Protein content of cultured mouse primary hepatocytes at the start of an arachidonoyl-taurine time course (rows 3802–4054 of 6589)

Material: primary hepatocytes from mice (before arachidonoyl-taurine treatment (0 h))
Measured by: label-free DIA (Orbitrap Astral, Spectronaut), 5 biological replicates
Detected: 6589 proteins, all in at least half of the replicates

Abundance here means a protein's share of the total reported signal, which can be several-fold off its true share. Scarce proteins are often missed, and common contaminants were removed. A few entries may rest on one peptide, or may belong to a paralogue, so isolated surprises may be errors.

Gap junction beta-1 protein (Gjb1) [P28230]: 8.4 ppm; Thrombomodulin (Thbd) [P15306]: 8.4 ppm; Pyrroline-5-carboxylate reductase 2 (Pycr2) [Q922Q4]: 8.4 ppm; Phospholysine phosphohistidine inorganic pyrophosphate phosphatase (Lhpp) [Q9D7I5]: 8.4 ppm; BRCA2 and CDKN1A-interacting protein (Bccip) [Q9CWI3]: 8.4 ppm; Vacuolar fusion protein CCZ1 homolog (Ccz1) [Q8C1Y8]: 8.4 ppm; Receptor-binding cancer antigen expressed on SiSo cells (Ebag9) [Q9D0V7]: 8.4 ppm; Coagulation factor XI (F11) [Q91Y47]: 8.4 ppm; Protein TASOR (Tasor) [Q69ZR9]: 8.4 ppm; Transmembrane protein 201 (Tmem201) [A2A8U2]: 8.3 ppm; Non-receptor tyrosine-protein kinase TYK2 (Tyk2) [Q9R117]: 8.3 ppm.
Double-strand break repair protein MRE11 (Mre11) [Q61216]: 8.3 ppm; Epidermal growth factor receptor kinase substrate 8-like protein 2 (Eps8l2) [Q99K30]: 8.3 ppm; Protein LSM14 homolog A (Lsm14a) [Q8K2F8]: 8.3 ppm; Methionine-R-sulfoxide reductase B1 (Msrb1) [Q9JLC3]: 8.3 ppm; Diacylglycerol O-acyltransferase 2 (Dgat2) [Q9DCV3]: 8.3 ppm; Cullin-5 (Cul5) [Q9D5V5]: 8.3 ppm; Family with sequence similarity 8, member A1 (Fam8a1) [Q3URQ4]: 8.3 ppm; Nuclear cap-binding protein subunit 1 (Ncbp1) [Q3UYV9]: 8.3 ppm; Charged multivesicular body protein 6 (Chmp6) [P0C0A3]: 8.3 ppm; Zinc finger protein 593 (Znf593) [Q9DB42]: 8.3 ppm; UDP-galactose translocator (Slc35a2) [Q9R0M8]: 8.3 ppm.
Ethanolamine-phosphate phospho-lyase (Etnppl) [Q8BWU8]: 8.3 ppm; Protein mono-ADP-ribosyltransferase PARP3 (Parp3) [Q3ULW8]: 8.3 ppm; T-cell immunomodulatory protein (Itfg1) [Q99KW9]: 8.3 ppm; Exocyst complex component 2 (Exoc2) [Q9D4H1]: 8.3 ppm; Germinal-center associated nuclear protein (Mcm3ap) [Q9WUU9]: 8.3 ppm; S1 RNA-binding domain-containing protein 1 (Srbd1) [Q497V5]: 8.3 ppm; Wolframin (Wfs1) [P56695]: 8.3 ppm; Prospero homeobox protein 1 (Prox1) [P48437]: 8.3 ppm; Acyl-coenzyme A thioesterase MBLAC2 (Mblac2) [Q8BL86]: 8.2 ppm; Nuclear inhibitor of protein phosphatase 1 (Ppp1r8) [Q8R3G1]: 8.2 ppm; Conserved oligomeric Golgi complex subunit 2 (Cog2) [Q921L5]: 8.2 ppm.
Conserved oligomeric Golgi complex subunit 7 (Cog7) [Q3UM29]: 8.2 ppm; Poly(A)-specific ribonuclease PARN (Parn) [Q8VDG3]: 8.2 ppm; Glutathione S-transferase 3, mitochondrial (Mgst3) [Q9CPU4]: 8.2 ppm; Trafficking protein particle complex 8 (Trappc8) [A0A286YCX6]: 8.2 ppm; Ran-binding protein 3 (Ranbp3) [Q9CT10]: 8.2 ppm; ORM1-like protein 1 (Ormdl1) [Q921I0]: 8.2 ppm; Large ribosomal subunit protein mL42 (Mrpl42) [Q9CPV3]: 8.2 ppm; Inositol monophosphatase 1 (Impa1) [O55023]: 8.2 ppm; General transcription factor IIF subunit 2 (Gtf2f2) [Q8R0A0]: 8.2 ppm; Guanine nucleotide-binding protein subunit beta-4 (Gnb4) [P29387]: 8.2 ppm; 3-hydroxy-3-methylglutaryl-coenzyme A reductase (Hmgcr) [Q01237]: 8.2 ppm.
Trafficking protein particle complex subunit 1 (Trappc1) [Q5NCF2]: 8.2 ppm; ATP synthase subunit C lysine N-methyltransferase (Atpsckmt) [Q9D1Z3]: 8.2 ppm; Ribonuclease P protein subunit p25-like protein (Rpp25l) [Q99JH1]: 8.2 ppm; Transmembrane protein 168 (Tmem168) [Q91VX9]: 8.2 ppm; Phosphopentomutase (Pgm2) [Q7TSV4]: 8.2 ppm; COP9 signalosome complex subunit 4 (Cops4) [O88544]: 8.2 ppm; Leucine rich adaptor protein 1-like (Lurap1l) [Q8K2P1]: 8.2 ppm; Golgin subfamily A member 1 (Golga1) [Q9CW79]: 8.2 ppm; Striatin (Strn) [O55106]: 8.1 ppm; L-lactate dehydrogenase B chain (Ldhb) [P16125]: 8.1 ppm; Cullin-1 (Cul1) [Q9WTX6]: 8.1 ppm.
Secretory carrier-associated membrane protein 4 (Scamp4) [Q9JKV5]: 8.1 ppm; U4/U6.U5 small nuclear ribonucleoprotein 27 kDa protein (Snrnp27) [Q8K194]: 8.1 ppm; Polyprenol dehydrogenase (Dhrsx) [Q8VBZ0]: 8.1 ppm; ATPase family, AAA domain containing 2B (Atad2b) [E9Q166]: 8.1 ppm; Transcriptional repressor CTCF (Ctcf) [Q61164]: 8.1 ppm; BPTF-associated chromatin complex component 1 (Bacc1) [Q9DCT6]: 8.1 ppm; Mitochondrial tRNA methylthiotransferase CDK5RAP1 (Cdk5rap1) [Q8BTW8]: 8.1 ppm; Protein phosphatase 1B (Ppm1b) [P36993]: 8.1 ppm; Alpha-1B-glycoprotein (A1bg) [Q19LI2]: 8.1 ppm; ATP-dependent RNA helicase DHX58 (Dhx58) [Q99J87]: 8.1 ppm; Dol-P-Man:Man(7)GlcNAc(2)-PP-Dol alpha-1,6-mannosyltransferase (Alg12) [Q8VDB2]: 8.1 ppm.
Ankyrin repeat domain-containing protein SOWAHB (Sowahb) [Q8BZW2]: 8.1 ppm; Peptidyl-prolyl cis-trans isomerase-like 4 (Ppil4) [Q9CXG3]: 8.1 ppm; AMP deaminase 3 (Ampd3) [O08739]: 8.1 ppm; Phosphatidylinositol 5-phosphate 4-kinase type-2 gamma (Pip4k2c) [Q91XU3]: 8 ppm; GTPase IMAP family member GIMD1 (Gimd1) [E9PW74]: 8 ppm; E3 ubiquitin-protein ligase BRE1B (Rnf40) [Q3U319]: 8 ppm; Polypeptide N-acetylgalactosaminyltransferase 1 (Galnt1) [O08912]: 8 ppm; Guanine nucleotide exchange factor MSS4 (Rabif) [Q91X96]: 8 ppm; Casein kinase I isoform delta (Csnk1d) [Q9DC28]: 8 ppm; tRNA N6-adenosine threonylcarbamoyltransferase, mitochondrial (Osgepl1) [Q6PEB4]: 8 ppm; Transmembrane protein 41A (Tmem41a) [Q9D8U2]: 8 ppm.
N-acetyllactosaminide beta-1,3-N-acetylglucosaminyltransferase 2 (B3GNT2) [Q9Z222]: 8 ppm; UDP-N-acetylglucosamine transferase subunit ALG13 (Alg13) [Q9D8C3]: 8 ppm; Vacuolar protein sorting-associated protein 29 (Vps29) [Q9QZ88]: 8 ppm; Small integral membrane protein 15 (Smim15) [Q3UTD9]: 7.9 ppm; NADPH oxidase 2 (Cybb) [Q61093]: 7.9 ppm; Anoctamin-10 (Ano10) [Q8BH79]: 7.9 ppm; RNA-binding protein 33 (Rbm33) [Q9CXK9]: 7.9 ppm; Complement component C8 beta chain (C8b) [Q8BH35]: 7.9 ppm; Ubiquitin carboxyl-terminal hydrolase 38 (Usp38) [Q8BW70]: 7.9 ppm; Neutral ceramidase (Asah2) [Q9JHE3]: 7.9 ppm; Leydig cell tumor 10 kDa protein homolog (D8Ertd738e) [Q8R1F0]: 7.9 ppm.
Pleckstrin homology domain containing, family A member 5 (Plekha5) [E9Q6H8]: 7.9 ppm; Glutaminyl-peptide cyclotransferase-like protein (Qpctl) [Q8BH73]: 7.9 ppm; Serine protease hepsin (Hpn) [O35453]: 7.9 ppm; Hexokinase-1 (Hk1) [P17710]: 7.9 ppm; Factor VII-activating protease (Habp2) [Q8K0D2]: 7.9 ppm; Dual specificity protein phosphatase 23 (Dusp23) [Q6NT99]: 7.9 ppm; Lysine-specific demethylase 2A (Kdm2a) [P59997]: 7.9 ppm; Mechanosensitive cation channel TMEM63B (Tmem63b) [Q3TWI9]: 7.9 ppm; Mitochondrial adenyl nucleotide antiporter SLC25A24 (Slc25a24) [Q8BMD8]: 7.9 ppm; Cyclin-T1 (Ccnt1) [Q9QWV9]: 7.9 ppm; Dynactin subunit 1 (Dctn1) [O08788]: 7.9 ppm.
Ras-related C3 botulinum toxin substrate 2 (Rac2) [Q05144]: 7.9 ppm; RNA-binding protein 7 (Rbm7) [Q9CQT2]: 7.9 ppm; WD repeat-containing protein 75 (Wdr75) [Q3U821]: 7.9 ppm; All-trans retinoic acid-induced differentiation factor (Atraid) [Q6PGD0]: 7.9 ppm; Long-chain fatty acid transport protein 1 (Slc27a1) [Q60714]: 7.9 ppm; Carbonic anhydrase 5B, mitochondrial (Ca5b) [Q9QZA0]: 7.9 ppm; DNL-type zinc finger protein (Dnlz) [Q9D113]: 7.9 ppm; Forkhead box protein K1 (Foxk1) [P42128]: 7.9 ppm; Importin-4 (Ipo4) [Q8VI75]: 7.9 ppm; Nuclear respiratory factor 1 (Nrf1) [Q9WU00]: 7.9 ppm; LIM and senescent cell antigen-like-containing domain protein 2 (Lims2) [Q91XD2]: 7.9 ppm.
Vesicle transport through interaction with t-SNAREs homolog 1A (Vti1a) [O89116]: 7.9 ppm; Sodium/hydrogen exchanger 8 (Slc9a8) [Q8R4D1]: 7.9 ppm; Cdc42 effector protein 4 (Cdc42ep4) [Q9JM96]: 7.9 ppm; Ubiquitin-like protein 3 (Ubl3) [Q9Z2M6]: 7.8 ppm; Ribosome biogenesis protein NSA2 homolog (Nsa2) [Q9CR47]: 7.8 ppm; ATP-dependent RNA helicase DDX24 (Ddx24) [Q9ESV0]: 7.8 ppm; Thioredoxin reductase 3 (Txnrd3) [Q99MD6]: 7.8 ppm; Protein SDA1 homolog (Sdad1) [Q80UZ2]: 7.8 ppm; Receptor-type tyrosine-protein phosphatase alpha (Ptpra) [P18052]: 7.8 ppm; Guanylate-binding protein 3 (Gbp3) [Q61107]: 7.8 ppm; Caspase activity and apoptosis inhibitor 1 (Caap1) [Q8VDY9]: 7.8 ppm.
CCR4-NOT transcription complex subunit 3 (Cnot3) [Q8K0V4]: 7.8 ppm; Phosphatidylinositol transfer protein beta isoform (Pitpnb) [P53811]: 7.8 ppm; Arsenite methyltransferase (As3mt) [Q91WU5]: 7.8 ppm; CCR4-NOT transcription complex subunit 9 (Cnot9) [Q9JKY0]: 7.8 ppm; Serine/threonine-protein kinase mTOR (Mtor) [Q9JLN9]: 7.8 ppm; CCN family member 1 (Ccn1) [P18406]: 7.8 ppm; Dystonin (Dst) [Q91ZU6]: 7.8 ppm; Transmembrane protein 41B (Tmem41b) [Q8K1A5]: 7.8 ppm; Unconventional myosin-XIX (Myo19) [Q5SV80]: 7.8 ppm; Zinc finger matrin-type protein 2 (Zmat2) [Q9CPW7]: 7.8 ppm; 1-phosphatidylinositol 4,5-bisphosphate phosphodiesterase beta-3 (Plcb3) [P51432]: 7.8 ppm.
Solute carrier family 4 (anion exchanger), member 1, adaptor protein (Slc4a1ap) [E9PX68]: 7.8 ppm; Nuclear pore complex protein Nup160 (Nup160) [Q9Z0W3]: 7.8 ppm; Transcriptional repressor p66-beta (Gatad2b) [Q8VHR5]: 7.8 ppm; Transmembrane protein 62 (Tmem62) [Q8BXJ9]: 7.8 ppm; BRISC and BRCA1-A complex member 1 (Babam1) [Q3UI43]: 7.8 ppm; ADP-ribosylation factor-binding protein GGA2 (Gga2) [Q6P5E6]: 7.8 ppm; Mammalian ependymin-related protein 1 (Epdr1) [Q99M71]: 7.8 ppm; Thiosulfate sulfurtransferase (rhodanese)-like domain containing 1 (Tstd1) [E9PY03]: 7.8 ppm; U3 small nucleolar RNA-associated protein 4 homolog (Utp4) [Q8R2N2]: 7.7 ppm; Protein phosphatase 1G (Ppm1g) [Q61074]: 7.7 ppm; Nuclear autoantigenic sperm protein (Nasp) [Q99MD9]: 7.7 ppm.
Cysteine and glycine-rich protein 2 (Csrp2) [P97314]: 7.7 ppm; Protein FAM114A2 (Fam114a2) [Q8VE88]: 7.7 ppm; Protein-L-isoaspartate O-methyltransferase domain-containing protein 1 (Pcmtd1) [P59913]: 7.7 ppm; Protein mago nashi homolog (Magoh) [P61327]: 7.7 ppm; Gasdermin-D (Gsdmd) [Q9D8T2]: 7.7 ppm; Coiled-coil domain-containing protein 12 (Ccdc12) [Q8R344]: 7.7 ppm; CMP-N-acetylneuraminate-beta-1,4-galactoside alpha-2,3-sialyltransferase (St3gal3) [P97325]: 7.7 ppm; Ras-related protein Rab-4B (Rab4b) [Q91ZR1]: 7.7 ppm; Zinc finger protein 830 (Znf830) [Q8R1N0]: 7.7 ppm; Arginine/serine-rich protein PNISR (Pnisr) [A2AJT4]: 7.7 ppm; Ceramide synthase 6 (Cers6) [Q8C172]: 7.7 ppm.
Dihydroxyacetone phosphate acyltransferase (Gnpat) [P98192]: 7.7 ppm; Protein kinase C alpha type (Prkca) [P20444]: 7.7 ppm; UBX domain-containing protein 1 (Ubxn1) [Q922Y1]: 7.6 ppm; Nucleosome assembly protein 1-like 1 (Nap1l1) [P28656]: 7.6 ppm; Sodium-coupled neutral amino acid transporter 7 (Slc38a7) [Q8BWH0]: 7.6 ppm; Ubiquitin-conjugating enzyme E2 J2 (Ube2j2) [Q6P073]: 7.6 ppm; N-acetylneuraminate-9-phosphate synthase (Nans) [Q99J77]: 7.6 ppm; Antileukoproteinase (Slpi) [P97430]: 7.6 ppm; High affinity immunoglobulin epsilon receptor subunit gamma (Fcer1g) [P20491]: 7.6 ppm; Cytoplasmic dynein 1 light intermediate chain 1 (Dync1li1) [Q8R1Q8]: 7.6 ppm; TBC1 domain family member 10A (Tbc1d10a) [P58802]: 7.6 ppm.
Ubiquitin-conjugating enzyme E2 K (Ube2k) [P61087]: 7.6 ppm; Low density lipoprotein receptor adapter protein 1 (Ldlrap1) [Q8C142]: 7.6 ppm; Coiled-coil domain-containing protein 22 (Ccdc22) [Q9JIG7]: 7.6 ppm; Protein O-mannosyl-transferase 2 (Pomt2) [Q8BGQ4]: 7.6 ppm; Heat shock 70 kDa protein 4L (Hspa4l) [P48722]: 7.6 ppm; COMM domain-containing protein 10 (Commd10) [Q8JZY2]: 7.6 ppm; Interleukin-18-binding protein (Il18bp) [Q9Z0M9]: 7.6 ppm; Coiled-coil domain-containing protein 86 (Ccdc86) [Q9JJ89]: 7.6 ppm; Transmembrane protein 223 (Tmem223) [Q9CQE2]: 7.6 ppm; Interferon regulatory factor 3 (Irf3) [P70671]: 7.6 ppm; Sushi domain-containing protein 2 (Susd2) [Q9DBX3]: 7.6 ppm.
Protein O-glucosyltransferase 3 (Poglut3) [G5E897]: 7.6 ppm; Syntaxin-2 (Stx2) [Q00262]: 7.6 ppm; Protein C19orf12 homolog (Q8WUR0): 7.6 ppm; Transcriptional regulator ATRX (Atrx) [Q61687]: 7.6 ppm; Nidogen-1 (Nid1) [P10493]: 7.6 ppm; BMP-2-inducible protein kinase (Bmp2k) [Q91Z96]: 7.6 ppm; Casein kinase I isoform gamma-3 (Csnk1g3) [Q8C4X2]: 7.6 ppm; Processing of 1, ribonuclease P/MRP family, (S. cerevisiae) (Pop1) [Q8K205]: 7.6 ppm; Probable ATP-dependent RNA helicase DDX52 (Ddx52) [Q8K301]: 7.6 ppm; Sphingomyelin phosphodiesterase 4 (Smpd4) [Q6ZPR5]: 7.6 ppm; Disks large homolog 3 (Dlg3) [P70175]: 7.6 ppm.
Dual specificity mitogen-activated protein kinase kinase 1 (Map2k1) [P31938]: 7.6 ppm; F-BAR domain only protein 2 (Fcho2) [Q3UQN2]: 7.6 ppm; Ras-related protein Rab-43 (Rab43) [Q8CG50]: 7.5 ppm; Ribosome maturation protein SBDS (Sbds) [P70122]: 7.5 ppm; HEAT repeat-containing protein 3 (Heatr3) [Q8BQM4]: 7.5 ppm; Small subunit processome component 20 homolog (Utp20) [Q5XG71]: 7.5 ppm; V-type proton ATPase 116 kDa subunit a 2 (Atp6v0a2) [P15920]: 7.5 ppm; Ubiquitin-like-conjugating enzyme ATG3 (Atg3) [Q9CPX6]: 7.5 ppm; Formin-binding protein 4 (Fnbp4) [Q6ZQ03]: 7.5 ppm; Procollagen-lysine,2-oxoglutarate 5-dioxygenase 1 (Plod1) [Q9R0E2]: 7.5 ppm; ATP-dependent RNA helicase DDX19A (Ddx19a) [Q61655]: 7.5 ppm.
Importin subunit alpha-3 (Kpna4) [O35343]: 7.5 ppm; Krueppel-like factor 13 (Klf13) [Q9JJZ6]: 7.4 ppm; Adapter molecule crk (Crk) [Q64010]: 7.4 ppm; Splicing factor, arginine/serine-rich 19 (Scaf1) [Q5U4C3]: 7.4 ppm; Beta-arrestin-1 (Arrb1) [Q8BWG8]: 7.4 ppm; Cytosolic iron-sulfur assembly component 2B (Ciao2b) [Q9D187]: 7.4 ppm; H-2 class II histocompatibility antigen gamma chain (Cd74) [P04441]: 7.4 ppm; Torsin-2A (Tor2a) [Q8R1J9]: 7.4 ppm; RNA-binding protein 12 (Rbm12) [Q8R4X3]: 7.4 ppm; Electron transfer flavoprotein beta subunit lysine methyltransferase (Etfbkmt) [Q80ZM3]: 7.4 ppm; Protein diaphanous homolog 1 (Diaph1) [O08808]: 7.4 ppm.
Histone deacetylase complex subunit SAP130 (Sap130) [Q8BIH0]: 7.4 ppm; TBC1 domain family member 15 (Tbc1d15) [Q9CXF4]: 7.4 ppm; La-related protein 7 (Larp7) [Q05CL8]: 7.4 ppm; Uncharacterized protein C15orf61 homolog (Q0VG49): 7.4 ppm; Rho GDP-dissociation inhibitor 2 (Arhgdib) [Q61599]: 7.4 ppm; Microtubule-associated protein 1S (Map1s) [Q8C052]: 7.4 ppm; Mitochondrial ribosome-associated GTPase 1 (Mtg1) [Q8R2R6]: 7.4 ppm; Dedicator of cytokinesis protein 7 (Dock7) [Q8R1A4]: 7.4 ppm; N-acetylglucosamine-1-phosphodiester alpha-N-acetylglucosaminidase (Nagpa) [Q8BJ48]: 7.4 ppm; TBC1 domain family member 5 (Tbc1d5) [Q80XQ2]: 7.4 ppm; Inactive hydroxysteroid dehydrogenase-like protein 1 (Hsdl1) [Q8BTX9]: 7.4 ppm.
Ubiquitin-like protein 4A (Ubl4a) [P21126]: 7.4 ppm; Twisted gastrulation protein homolog 1 (Twsg1) [Q9EP52]: 7.4 ppm; Polyribonucleotide 5'-hydroxyl-kinase Clp1 (Clp1) [Q99LI9]: 7.4 ppm; Small integral membrane protein 11 (Smim11) [Q99J19]: 7.4 ppm; SH2B adapter protein 1 (Sh2b1) [Q91ZM2]: 7.3 ppm; G patch domain-containing protein 8 (Gpatch8) [A2A6A1]: 7.3 ppm; Thymidine kinase 2, mitochondrial (Tk2) [Q9R088]: 7.3 ppm; Disintegrin and metalloproteinase domain-containing protein 10 (Adam10) [O35598]: 7.3 ppm; Large ribosomal subunit protein bL35m (Mrpl35) [Q9CQL6]: 7.3 ppm; Vacuolar protein sorting-associated protein 33A (Vps33a) [Q9D2N9]: 7.3 ppm; Lambda-crystallin homolog (Cryl1) [Q99KP3]: 7.3 ppm.
Phosphorylase b kinase regulatory subunit beta (Phkb) [Q7TSH2]: 7.3 ppm; Transmembrane and coiled-coil domains protein 1 (Tmcc1) [Q69ZZ6]: 7.3 ppm; StAR-related lipid transfer protein 5 (Stard5) [Q9EPQ7]: 7.3 ppm; Chromatin accessibility complex protein 1 (Chrac1) [Q9JKP8]: 7.3 ppm; Protein HEXIM2 (Hexim2) [Q3TVI4]: 7.3 ppm; Ribosomal RNA-processing protein 8 (Rrp8) [Q9DB85]: 7.3 ppm; Cysteine--tRNA ligase, cytoplasmic (Cars1) [Q9ER72]: 7.3 ppm; Dehydrogenase/reductase SDR family member 6 (Bdh2) [Q8JZV9]: 7.3 ppm; Glycerol-3-phosphate acyltransferase 3 (Gpat3) [Q8C0N2]: 7.3 ppm; Osteopetrosis-associated transmembrane protein 1 (Ostm1) [Q8BGT0]: 7.3 ppm; Macrophage scavenger receptor types I and II (Msr1) [P30204]: 7.2 ppm.
Proliferating cell nuclear antigen (Pcna) [P17918]: 7.2 ppm; Glycerol-3-phosphate acyltransferase 4 (Gpat4) [Q8K2C8]: 7.2 ppm; Membrane protein BRI3 (Bri3) [P28662]: 7.2 ppm; Ras-related GTP-binding protein A (Rraga) [Q80X95]: 7.2 ppm; Protein argonaute-1 (Ago1) [Q8CJG1]: 7.2 ppm; Mitochondrial dynamics protein MID51 (Mief1) [Q8BGV8]: 7.2 ppm; Tumor susceptibility gene 101 protein (Tsg101) [Q61187]: 7.2 ppm; Stabilin-2 (Stab2) [Q8R4U0]: 7.2 ppm; DNA-directed RNA polymerase I subunit RPA43 (Polr1f) [Q78WZ7]: 7.2 ppm; GDNF family receptor alpha-1 (Gfra1) [P97785]: 7.2 ppm; Magnesium transporter NIPA3 (Nipal1) [Q8BMW7]: 7.2 ppm.